# Gen1, Flap endonuclease GEN homolog 1 in Mus musculus

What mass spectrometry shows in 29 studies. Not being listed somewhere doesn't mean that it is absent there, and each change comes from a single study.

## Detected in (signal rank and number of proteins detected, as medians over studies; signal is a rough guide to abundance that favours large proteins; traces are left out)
- E0771 cells — rank 2200 of 6000 (1 study)
- Hepa 1-6 cells — rank 3000 of 7800 (1 study)
- ML-1 cells — rank 3500 of 7000 (1 study)
- MH22a cells — rank 3700 of 6300 (1 study)
- embryonic fibroblasts — rank 4400 of 7700 (4 studies, 2600 to 5200)
- T cells — rank 4400 of 7400 (1 study)
- IMG microglial cells — rank 4800 of 8100 (1 study)
- CD8+ T cells — rank 4700 of 7700 (3 studies, 3900 to 5000)
- Th17 cells — rank 4200 of 6000 (1 study)
- B cells — rank 4700 of 7500 (1 study)
- B16-F10 cells — rank 4700 of 7400 (1 study)
- bone marrow inflammatory monocytes — rank 4600 of 6700 (1 study)
- blood progenitor cells — rank 5200 of 8300 (1 study)

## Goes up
- anti-CD40 (40 h) vs naive [B cells purified from lymph nodes of adult C57BL/6 mice]: quantified only in CD40 (n=3)
- anti-CD40 + IL-4 (40 h) vs naive [B cells purified from lymph nodes of adult C57BL/6 mice]: quantified only in CD40 + IL-4 (n=3)
- anti-IgM (40 h) vs naive [B cells purified from lymph nodes of adult C57BL/6 mice]: quantified only in IgM (n=3)
- anti-IgM + anti-CD40 (40 h) vs naive [B cells purified from lymph nodes of adult C57BL/6 mice]: quantified only in IgM + CD40 (n=3); this study has 2 more such comparisons
- CD3/CD28 stimulation for 48 h vs not stimulated, Foxk1 knockout [CD8+ T cells from wild-type mice]: quantified only in KO 48 h (n=4)
- CCDC134 knockout vs control sgRen [Hoxb8-immortalized myeloid progenitors from C57BL/6 mice differentiated into macrophages in culture]: 2.5x (n=4)
- Maea conditional knockout (Vav1-Cre) vs wild type [sorted blood reticulocytes of mice]: 1.5x (n=2)

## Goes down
- Eif4a1 knockout vs wild type [splenic B cells from Cd23-cre mice activated for 24 h on CD40L-expressing feeder cells with IL-4]: quantified only in Control (n=3)
- Myc knockout vs control [splenic follicular B cells from mice, sorted and activated in culture with anti-IgM and IL-4 for 24 h]: quantified only in Control (n=3)
- CYLD-deficient vs wild-type, day 3 of reprogramming [mouse embryonic fibroblasts and early iPSC colonies during reprogramming with Yamanaka factors]: 4.7x (n=3)
- CYLD-deficient vs wild-type, day 4 of reprogramming [mouse embryonic fibroblasts and early iPSC colonies during reprogramming with Yamanaka factors]: 2.1x (n=3)
- 50 nM rapamycin (40 h) vs DMSO in Elp3 knockout cells [mouse EPP2 pancreatic cancer cells with doxycycline-induced Cas9]: 1.5x (n=5)
- CpG vs mock [MutuDC dendritic cell line from mouse]: 1.9x (n=3)
- IFN-γ activation vs resting [phagosomes isolated from RAW264.7 mouse macrophages]: 3x (n=3)

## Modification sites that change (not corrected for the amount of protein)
- S268 phosphorylation (Q8BMI4): Ybx1 shRNA knockdown vs non-targeting shRNA [mouse Ba/F3 pro-B cells expressing JAK2 V617F]: 2.3x lower (n=4)
- S268 phosphorylation (Q8BMI4): HBSS starvation (1 h) vs fed DMEM, in ULK1-re-expressing cells [ULK1/ULK2 double knockout mouse embryonic fibroblasts]: 1.6x higher (n=5)
- S636 phosphorylation (Q8BMI4): Ybx1 shRNA knockdown vs non-targeting shRNA [mouse Ba/F3 pro-B cells expressing JAK2 V617F]: 2.9x higher (n=4)
- S795 phosphorylation (Q8BMI4): HBSS starvation (1 h) vs fed DMEM, in ULK1-re-expressing cells [ULK1/ULK2 double knockout mouse embryonic fibroblasts]: 2.5x higher (n=5)